Chlorocebus sabaeus Transglutaminase 2 (TGM2)

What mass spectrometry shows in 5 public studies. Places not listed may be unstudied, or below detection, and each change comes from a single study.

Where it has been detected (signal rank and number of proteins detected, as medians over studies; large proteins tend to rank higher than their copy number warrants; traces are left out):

Vero E6 cells (Chlorocebus sabaeus with Severe acute respiratory syndrome coronavirus 2)  #440 of 4300 (4 studies, 300 to 570)
Vero E6 cells  #480 of 5100 (2 studies, 460 to 500)
COS-7 cells  #730 of 7900 (1 study)